## myo-inositol-1-phosphate synthase (PF1616) in Pyrococcus furiosus

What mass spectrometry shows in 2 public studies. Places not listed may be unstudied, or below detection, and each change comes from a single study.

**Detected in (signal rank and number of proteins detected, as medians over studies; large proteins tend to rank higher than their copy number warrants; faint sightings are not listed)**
- cultured cells | #270 of 780 (2 studies, 140 to 410)

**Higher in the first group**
- Pyrococcus furiosus DSM 3638 cells; severe heat shock (1 h) vs control: 2.4× (n=2)
- Pyrococcus furiosus DSM 3638 cells; severe heat shock (2 h) vs control: 3.7× (n=2)
- Pyrococcus furiosus DSM 3638 cells; severe heat shock (3 h) vs control: 4.8× (n=2)